Protein composition of purified synaptosomes from mouse forebrain (1 to 195 of 1565)

Synaptosomes are sealed nerve terminals pinched off when brain tissue is gently homogenized. Here they were purified from mouse forebrain by differential and discontinuous sucrose-gradient centrifugation. The material pools wild-type mice with mice lacking circTulp4, an abundant brain-enriched circular RNA made from the Tulp4 gene. That line was created by mutating the splice acceptor site needed for back-splicing, which leaves the linear Tulp4 mRNA and protein intact.

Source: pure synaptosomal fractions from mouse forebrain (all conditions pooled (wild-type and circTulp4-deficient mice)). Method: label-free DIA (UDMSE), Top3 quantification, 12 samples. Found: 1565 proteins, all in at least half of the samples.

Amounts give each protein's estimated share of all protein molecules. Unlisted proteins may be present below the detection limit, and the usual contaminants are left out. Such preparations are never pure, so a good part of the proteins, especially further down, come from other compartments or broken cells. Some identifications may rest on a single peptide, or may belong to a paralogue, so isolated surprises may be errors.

ATP synthase F(1) complex catalytic subunit beta, mitochondrial (Atp5f1b) [P56480]: 0.95%; ATP synthase F(1) complex subunit alpha, mitochondrial (Atp5f1a) [Q03265]: 0.79%; Tubulin alpha-4A chain (Tuba4a) [P68368]: 0.76%; Glyceraldehyde-3-phosphate dehydrogenase (Gapdh) [P16858]: 0.72%; Calmodulin-2 (Calm2) [P0DP27]: 0.71%; Malate dehydrogenase, mitochondrial (Mdh2) [P08249]: 0.66%; Dihydropyrimidinase-related protein 2 (Dpysl2) [O08553]: 0.63%; 14-3-3 protein zeta/delta (Ywhaz) [P63101]: 0.63%; Fructose-bisphosphate aldolase A (Aldoa) [P05064]: 0.62%; Creatine kinase B-type (Ckb) [Q04447]: 0.61%; Actin, cytoplasmic 1 (Actb) [P60710]: 0.6%; Excitatory amino acid transporter 2 (Slc1a2) [P43006]: 0.56%; Tubulin alpha-1A chain (Tuba1a) [P68369]: 0.54%; Sodium/potassium-transporting ATPase subunit alpha-3 (Atp1a3) [Q6PIC6]: 0.54%; Aconitate hydratase, mitochondrial (Aco2) [Q99KI0]: 0.53%; Guanine nucleotide-binding protein G(o) subunit alpha (Gnao1) [P18872]: 0.52%; Brain acid soluble protein 1 (Basp1) [Q91XV3]: 0.52%; Sodium/potassium-transporting ATPase subunit beta-1 (Atp1b1) [P14094]: 0.52%; Heat shock cognate 71 kDa protein (Hspa8) [P63017]: 0.5%; Synapsin-1 (Syn1) [O88935]: 0.49%; Peptidyl-prolyl cis-trans isomerase A (Ppia) [P17742]: 0.48%; Alpha-enolase (Eno1) [P17182]: 0.48%; Syntaxin-binding protein 1 (Stxbp1) [O08599]: 0.47%.
14-3-3 protein epsilon (Ywhae) [P62259]: 0.46%; Aspartate aminotransferase, mitochondrial (Got2) [P05202]: 0.46%; Pyruvate kinase PKM (Pkm) [P52480]: 0.45%; Synaptotagmin-1 (Syt1) [P46096]: 0.44%; 14-3-3 protein gamma (Ywhag) [P61982]: 0.44%; Calcium/calmodulin-dependent protein kinase type II subunit alpha (Camk2a) [P11798]: 0.44%; Tubulin alpha-1C chain (Tuba1c) [P68373]: 0.44%; Clathrin heavy chain 1 (Cltc) [Q68FD5]: 0.43%; Ras-related protein Rab-3A (Rab3a) [P63011]: 0.42%; Excitatory amino acid transporter 1 (Slc1a3) [P56564]: 0.41%; Malate dehydrogenase, cytoplasmic (Mdh1) [P14152]: 0.41%; Creatine kinase U-type, mitochondrial (Ckmt1) [P30275]: 0.4%; Syntaxin-1B (Stx1b) [P61264]: 0.4%; Tubulin beta-4A chain (Tubb4a) [Q9D6F9]: 0.39%; Tubulin beta-2A chain (Tubb2a) [Q7TMM9]: 0.39%; Alpha-synuclein (Snca) [O55042]: 0.39%; Cytochrome c oxidase subunit 4 isoform 1, mitochondrial (Cox4i1) [P19783]: 0.39%; Vesicle-associated membrane protein 2 (Vamp2) [P63044]: 0.39%; ADP/ATP translocase 1 (Slc25a4) [P48962]: 0.38%; Gamma-enolase (Eno2) [P17183]: 0.38%; Isocitrate dehydrogenase [NAD] subunit alpha, mitochondrial (Idh3a) [Q9D6R2]: 0.37%; Cytochrome b-c1 complex subunit 2, mitochondrial (Uqcrc2) [Q9DB77]: 0.37%; Synapsin-2 (Syn2) [Q64332]: 0.37%.
Citrate synthase, mitochondrial (Cs) [Q9CZU6]: 0.37%; Triosephosphate isomerase (Tpi1) [P17751]: 0.37%; Tubulin beta-4B chain (Tubb4b) [P68372]: 0.37%; Guanine nucleotide-binding protein G(I)/G(S)/G(T) subunit beta-1 (Gnb1) [P62874]: 0.36%; Non-selective voltage-gated ion channel VDAC1 (Vdac1) [Q60932]: 0.36%; Pyruvate dehydrogenase E1 component subunit beta, mitochondrial (Pdhb) [Q9D051]: 0.35%; 60 kDa heat shock protein, mitochondrial (Hspd1) [P63038]: 0.35%; ATP synthase peripheral stalk subunit d, mitochondrial (Atp5pd) [Q9DCX2]: 0.35%; Actin, aortic smooth muscle (Acta2) [P62737]: 0.35%; Vesicle-fusing ATPase (Nsf) [P46460]: 0.34%; Ubiquitin carboxyl-terminal hydrolase isozyme L1 (Uchl1) [Q9R0P9]: 0.34%; Cytochrome c, somatic (Cycs) [P62897]: 0.34%; Cytochrome b-c1 complex subunit 1, mitochondrial (Uqcrc1) [Q9CZ13]: 0.34%; Solute carrier family 25 member 3 (Slc25a3) [Q8VEM8]: 0.34%; L-lactate dehydrogenase B chain (Ldhb) [P16125]: 0.33%; Dynamin-1 (Dnm1) [P39053]: 0.33%; Aspartate aminotransferase, cytoplasmic (Got1) [P05201]: 0.33%; Cofilin-1 (Cfl1) [P18760]: 0.33%; V-type proton ATPase catalytic subunit A (Atp6v1a) [P50516]: 0.32%; Tubulin polymerization-promoting protein (Tppp) [Q7TQD2]: 0.32%; Neuronal membrane glycoprotein M6-a (Gpm6a) [P35802]: 0.32%; ATP synthase peripheral stalk subunit OSCP, mitochondrial (Atp5po) [Q9DB20]: 0.32%; Phosphatidylethanolamine-binding protein 1 (Pebp1) [P70296]: 0.32%.
Sodium/potassium-transporting ATPase subunit alpha-1 (Atp1a1) [Q8VDN2]: 0.32%; Cytochrome c oxidase subunit 2 (Mtco2) [P00405]: 0.31%; ATP synthase F(1) complex subunit gamma, mitochondrial (Atp5f1c) [Q91VR2]: 0.31%; Glutamine synthetase (Glul) [P15105]: 0.31%; Peroxiredoxin-5, mitochondrial (Prdx5) [P99029]: 0.31%; Synaptophysin (Syp) [Q62277]: 0.3%; Phosphoglycerate kinase 1 (Pgk1) [P09411]: 0.3%; Microtubule-associated protein tau (Mapt) [P10637]: 0.3%; 14-3-3 protein beta/alpha (Ywhab) [Q9CQV8]: 0.29%; Thy-1 membrane glycoprotein (Thy1) [P01831]: 0.29%; Sodium/potassium-transporting ATPase subunit alpha-2 (Atp1a2) [Q6PIE5]: 0.29%; Tubulin beta-3 chain (Tubb3) [Q9ERD7]: 0.29%; Endophilin-A1 (Sh3gl2) [Q62420]: 0.29%; V-type proton ATPase subunit B, brain isoform (Atp6v1b2) [P62814]: 0.29%; Tubulin beta-5 chain (Tubb5) [P99024]: 0.29%; ATP synthase peripheral stalk subunit b, mitochondrial (Atp5pb) [Q9CQQ7]: 0.28%; Cytochrome c1, heme protein, mitochondrial (Cyc1) [Q9D0M3]: 0.28%; Fructose-bisphosphate aldolase C (Aldoc) [P05063]: 0.28%; Phosphoglycerate mutase 1 (Pgam1) [Q9DBJ1]: 0.27%; Glucose-6-phosphate isomerase (Gpi) [P06745]: 0.27%; Septin-7 (Septin7) [O55131]: 0.27%; ADP/ATP translocase 2 (Slc25a5) [P51881]: 0.27%; Tubulin alpha-1B chain (Tuba1b) [P05213]: 0.27%, detected in 9 of 12.
Dihydrolipoyl dehydrogenase, mitochondrial (Dld) [O08749]: 0.26%; Dihydrolipoyllysine-residue acetyltransferase component of pyruvate dehydrogenase complex, mitochondrial (Dlat) [Q8BMF4]: 0.26%; Syntaxin-1A (Stx1a) [O35526]: 0.26%; Pyruvate dehydrogenase E1 component subunit alpha, somatic form, mitochondrial (Pdha1) [P35486]: 0.26%; 10 kDa heat shock protein, mitochondrial (Hspe1) [Q64433]: 0.26%; Cytochrome c oxidase subunit NDUFA4 (Ndufa4) [Q62425]: 0.26%; Septin-5 (Septin5) [Q9Z2Q6]: 0.25%; Glutamate dehydrogenase 1, mitochondrial (Glud1) [P26443]: 0.25%; Electrogenic aspartate/glutamate antiporter SLC25A12, mitochondrial (Slc25a12) [Q8BH59]: 0.25%; Visinin-like protein 1 (Vsnl1) [P62761]: 0.24%; Protein phosphatase 3 catalytic subunit alpha (Ppp3ca) [P63328]: 0.24%; ADP-ribosylation factor 1 (Arf1) [P84078]: 0.24%; Tubulin alpha-3 chain (Tuba3a) [P05214]: 0.24%, detected in 10 of 12; Calcineurin subunit B type 1 (Ppp3r1) [Q63810]: 0.24%; Hexokinase-1 (Hk1) [P17710]: 0.24%; Synaptosomal-associated protein 25 (Snap25) [P60879]: 0.24%; Isocitrate dehydrogenase [NAD] subunit gamma 1, mitochondrial (Idh3g) [P70404]: 0.24%; Cytochrome c oxidase subunit 6A1, mitochondrial (Cox6a1) [P43024]: 0.23%; 4-aminobutyrate aminotransferase, mitochondrial (Abat) [P61922]: 0.23%; Acetyl-CoA acetyltransferase, mitochondrial (Acat1) [Q8QZT1]: 0.23%; Neuromodulin (Gap43) [P06837]: 0.23%; V-type proton ATPase subunit E 1 (Atp6v1e1) [P50518]: 0.23%; Mitochondrial glutamate carrier 1 (Slc25a22) [Q9D6M3]: 0.23%.
Protein kinase C and casein kinase substrate in neurons protein 1 (Pacsin1) [Q61644]: 0.23%; Clathrin coat assembly protein AP180 (Snap91) [Q61548]: 0.23%; L-lactate dehydrogenase A chain (Ldha) [P06151]: 0.23%; 14-3-3 protein theta (Ywhaq) [P68254]: 0.22%; Cytochrome c oxidase subunit 7A2, mitochondrial (Cox7a2) [P48771]: 0.22%; Neuroplastin (Nptn) [P97300]: 0.22%; Neural cell adhesion molecule 1 (Ncam1) [P13595]: 0.22%; Myelin basic protein (Mbp) [P04370]: 0.22%; V-type proton ATPase 16 kDa proteolipid subunit c (Atp6v0c) [P63082]: 0.22%; Superoxide dismutase [Mn], mitochondrial (Sod2) [P09671]: 0.22%; Guanine nucleotide-binding protein G(I)/G(S)/G(T) subunit beta-2 (Gnb2) [P62880]: 0.21%; NADH-ubiquinone oxidoreductase 75 kDa subunit, mitochondrial (Ndufs1) [Q91VD9]: 0.21%; Reticulon-1 (Rtn1) [Q8K0T0]: 0.21%; Glutaminase kidney isoform, mitochondrial (Gls) [D3Z7P3]: 0.21%; Rab GDP dissociation inhibitor alpha (Gdi1) [P50396]: 0.21%; Sideroflexin-3 (Sfxn3) [Q91V61]: 0.21%; Spectrin alpha chain, non-erythrocytic 1 (Sptan1) [P16546]: 0.21%; 14-3-3 protein eta (Ywhah) [P68510]: 0.21%; Sodium/potassium-transporting ATPase subunit beta-2 (Atp1b2) [P14231]: 0.2%; Heat shock protein HSP 90-alpha (Hsp90aa1) [P07901]: 0.2%; Synaptic vesicle glycoprotein 2B (Sv2b) [Q8BG39]: 0.2%; Cytochrome c oxidase subunit 6B1 (Cox6b1) [P56391]: 0.2%; Synaptic vesicle glycoprotein 2A (Sv2a) [Q9JIS5]: 0.2%.
V-type proton ATPase 116 kDa subunit a 1 (Atp6v0a1) [Q9Z1G4]: 0.2%; ATP synthase F(0) complex subunit e, mitochondrial (Atp5me) [Q06185]: 0.2%; Beta-synuclein (Sncb) [Q91ZZ3]: 0.2%; Elongation factor 1-alpha 1 (Eef1a1) [P10126]: 0.19%; Dihydrolipoyllysine-residue succinyltransferase component of 2-oxoglutarate dehydrogenase complex, mitochondrial (Dlst) [Q9D2G2]: 0.19%; Nucleoside diphosphate kinase A (Nme1) [P15532]: 0.19%; CDGSH iron-sulfur domain-containing protein 1 (Cisd1) [Q91WS0]: 0.19%; Non-selective voltage-gated ion channel VDAC2 (Vdac2) [Q60930]: 0.19%; Ubiquitin-ribosomal protein eS31 fusion protein (Rps27a) [P62983]: 0.19%; Cell cycle exit and neuronal differentiation protein 1 (Cend1) [Q9JKC6]: 0.19%; Cytochrome b-c1 complex subunit Rieske, mitochondrial (Uqcrfs1) [Q9CR68]: 0.19%; Actin, alpha skeletal muscle (Acta1) [P68134]: 0.19%, detected in 10 of 12; Succinyl-CoA:3-ketoacid coenzyme A transferase 1, mitochondrial (Oxct1) [Q9D0K2]: 0.19%; Tubulin beta-2B chain (Tubb2b) [Q9CWF2]: 0.19%; Beta-soluble NSF attachment protein (Napb) [P28663]: 0.19%; V-type proton ATPase subunit d 1 (Atp6v0d1) [P51863]: 0.18%; Glutathione S-transferase Mu 1 (Gstm1) [P10649]: 0.18%; Plasma membrane calcium-transporting ATPase 1 (Atp2b1) [G5E829]: 0.18%; AP-2 complex subunit beta (Ap2b1) [Q9DBG3]: 0.18%; AP-2 complex subunit mu (Ap2m1) [P84091]: 0.18%; Cytochrome b-c1 complex subunit 7 (Uqcrb) [Q9D855]: 0.18%; AP-2 complex subunit alpha-1 (Ap2a1) [P17426]: 0.18%; Synaptogyrin-1 (Syngr1) [O55100]: 0.18%.
Vesicular glutamate transporter 1 (Slc17a7) [Q3TXX4]: 0.17%; ATP synthase F(0) complex subunit f, mitochondrial (Atp5mf) [P56135]: 0.17%; Ras-related C3 botulinum toxin substrate 1 (Rac1) [P63001]: 0.17%; Succinate dehydrogenase [ubiquinone] flavoprotein subunit, mitochondrial (Sdha) [Q8K2B3]: 0.17%; Peroxiredoxin-6 (Prdx6) [O08709]: 0.17%; Dihydropyrimidinase-related protein 1 (Crmp1) [P97427]: 0.17%; Peroxiredoxin-2 (Prdx2) [Q61171]: 0.17%; Cytochrome c oxidase subunit 6C (Cox6c) [Q9CPQ1]: 0.17%; Neuronal membrane glycoprotein M6-b (Gpm6b) [P35803]: 0.17%; Stress-70 protein, mitochondrial (Hspa9) [P38647]: 0.17%; Plasma membrane calcium-transporting ATPase 2 (Atp2b2) [Q9R0K7]: 0.17%; ATP synthase F(0) complex subunit k, mitochondrial (Atp5mk) [Q78IK2]: 0.17%; AP-2 complex subunit alpha-2 (Ap2a2) [P17427]: 0.16%; Guanine nucleotide-binding protein G(I)/G(S)/G(O) subunit gamma-2 (Gng2) [P63213]: 0.16%; Succinate--CoA ligase [ADP-forming] subunit beta, mitochondrial (Sucla2) [Q9Z2I9]: 0.16%; Myelin proteolipid protein (Plp1) [P60202]: 0.16%; DnaJ homolog subfamily C member 5 (Dnajc5) [P60904]: 0.16%; Glutamine amidotransferase-like class 1 domain-containing protein 3, mitochondrial (Gatd3) [Q9D172]: 0.16%; Cytochrome c oxidase subunit 5A, mitochondrial (Cox5a) [P12787]: 0.16%; Rho GDP-dissociation inhibitor 1 (Arhgdia) [Q99PT1]: 0.16%; Heat shock protein HSP 90-beta (Hsp90ab1) [P11499]: 0.16%; CD81 antigen (Cd81) [P35762]: 0.16%; ATP synthase F(0) complex subunit 8 (Mtatp8) [P03930]: 0.16%.
Succinate--CoA ligase [ADP/GDP-forming] subunit alpha, mitochondrial (Suclg1) [Q9WUM5]: 0.16%; Elongation factor Tu, mitochondrial (Tufm) [Q8BFR5]: 0.16%; ATP synthase F(0) complex subunit g, mitochondrial (Atp5mg) [Q9CPQ8]: 0.16%; Elongation factor 1-alpha 2 (Eef1a2) [P62631]: 0.16%; NADH dehydrogenase [ubiquinone] iron-sulfur protein 3, mitochondrial (Ndufs3) [Q9DCT2]: 0.16%; NADH dehydrogenase [ubiquinone] 1 alpha subcomplex subunit 10, mitochondrial (Ndufa10) [Q99LC3]: 0.15%; NADH dehydrogenase [ubiquinone] iron-sulfur protein 2, mitochondrial (Ndufs2) [Q91WD5]: 0.15%; Serine/threonine-protein phosphatase 2A 65 kDa regulatory subunit A alpha isoform (Ppp2r1a) [Q76MZ3]: 0.15%; Dynein light chain 2, cytoplasmic (Dynll2) [Q9D0M5]: 0.15%; Mitochondrial 2-oxoglutarate/malate carrier protein (Slc25a11) [Q9CR62]: 0.15%; Calcium/calmodulin-dependent protein kinase type II subunit beta (Camk2b) [P28652]: 0.15%.

Presynaptic vesicle and release machinery ranks high: synapsins 1 and 2, synaptotagmin-1, VAMP2, syntaxin-1B, Munc18-1 (Stxbp1) and Rab3A. Mitochondrial ATP synthase, TCA-cycle and respiratory-chain enzymes are also abundant, because nerve terminals enclose mitochondria. The astrocytic glutamate transporters EAAT2 and EAAT1 show that glial membranes co-purify.